Title: TLN2 (Uncharacterized protein), Cavia porcellus

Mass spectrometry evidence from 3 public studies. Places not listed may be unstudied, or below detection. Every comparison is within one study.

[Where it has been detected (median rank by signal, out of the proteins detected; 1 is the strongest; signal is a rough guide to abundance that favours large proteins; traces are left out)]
* retina | #36 of 6600 (1 study)
* choroid | #51 of 6700 (1 study)
* sclera | #56 of 6100 (1 study)
* cochlea | #590 of 1300 (1 study)

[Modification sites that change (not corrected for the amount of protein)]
* T1843 phosphorylation (XP_023418036.1): aortic constriction plus isoproterenol heart failure vs sham control, in left ventricle free wall of guinea pig hearts: 1.5-fold lower (n=4)